Title: FKBP4 – peptidylprolyl isomerase in Gallus gallus

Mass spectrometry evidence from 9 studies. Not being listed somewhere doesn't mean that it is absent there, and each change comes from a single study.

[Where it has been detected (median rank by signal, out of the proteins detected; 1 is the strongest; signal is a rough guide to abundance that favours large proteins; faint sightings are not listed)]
- midbrain: rank 77 of 5800 (1 study)
- DT40 cells: rank 91 of 5100 (2 studies, 89 to 93)
- bursa of Fabricius (Gallus gallus with Reticuloendotheliosis virus): rank 150 of 5600 (1 study)
- chondrogenic micromass culture: rank 290 of 5900 (1 study)
- brain: rank 380 of 6300 (1 study)
- embryonic fibroblasts: rank 240 of 2300 (1 study)
- liver: rank 680 of 3300 (2 studies, 490 to 870)
- skeletal muscle: rank 430 of 1000 (1 study)

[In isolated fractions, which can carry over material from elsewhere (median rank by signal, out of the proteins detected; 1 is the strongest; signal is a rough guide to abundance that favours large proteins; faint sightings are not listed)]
- DT40 cells, chromatin: rank 310 of 4200 (1 study)